## l(1)G0020, RNA cytidine acetyltransferase, Drosophila melanogaster [Q9W3C1]

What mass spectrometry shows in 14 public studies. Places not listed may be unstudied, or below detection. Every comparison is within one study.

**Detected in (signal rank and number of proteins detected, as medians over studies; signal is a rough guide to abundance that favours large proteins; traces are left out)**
S2R+ cells — #990 of 4200 (1 study)
whole body — #940 of 3100 (1 study)
S2 cells — #820 of 1400 (1 study)
S2 cells (Drosophila melanogaster with Cricket paralysis virus) — #840 of 1400 (1 study)
embryo — #930 of 1600 (1 study)
prepupa — #2900 of 6900 (1 study)
larva — #2900 of 5100 (2 studies, 2200 to 3600)

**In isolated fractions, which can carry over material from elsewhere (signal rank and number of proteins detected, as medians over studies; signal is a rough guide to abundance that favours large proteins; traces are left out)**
Kc167 cells, nucleus — #380 of 3600 (1 study)
embryo, nuclear matrix — #330 of 1300 (1 study)
embryo, nucleus — #570 of 3600 (1 study)
S2 cells, lipid droplets — #1200 of 4100 (1 study)

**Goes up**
dissected guts of adult female Drosophila melanogaster; P. entomophila infection (16 h) vs uninfected: 1.6x (n=5)
Drosophila S2R+ cells; Virilizer knockdown vs lacZ control knockdown: 1.6x (n=4)

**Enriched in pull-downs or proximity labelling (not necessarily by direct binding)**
NeutrAvidin pull-downs of biotinylated proteins from fat body of Drosophila melanogaster larvae 6 h after wing imaginal disc ablation; Golgi Mgat2-TurboID vs lacZ without TurboID: 2.5x (n=3)
NeutrAvidin pull-downs of biotinylated proteins from fat body of Drosophila melanogaster larvae 0 h after wing imaginal disc ablation; cytosolic V5-TurboID vs lacZ without TurboID: 16x (n=3)
oligo-dT polyA+ RNA pull-downs from Drosophila S2 cells; formaldehyde crosslinked vs non-crosslinked: 10x (n=3)
nucleic acid affinity pull-downs from lysates of Drosophila melanogaster S2 cells; double-stranded ISD vs single-stranded ISD DNA: 11x (n=3)